RHTO_02754 Translocation protein, Rhodotorula toruloides

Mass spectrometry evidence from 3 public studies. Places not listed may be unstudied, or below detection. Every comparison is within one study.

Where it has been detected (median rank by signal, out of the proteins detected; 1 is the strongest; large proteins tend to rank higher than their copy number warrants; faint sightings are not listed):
cultured cells; rank 1500 of 2400 (2 studies, 1200 to 1800)

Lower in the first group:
120 h stationary phase vs 48 h exponential phase [Rhodotorula toruloides cells grown on xylose in batch bioreactors]: 2.1x (n=3)
168 h late stationary phase vs 48 h exponential phase [Rhodotorula toruloides cells grown on xylose in batch bioreactors]: 2.1x (n=3)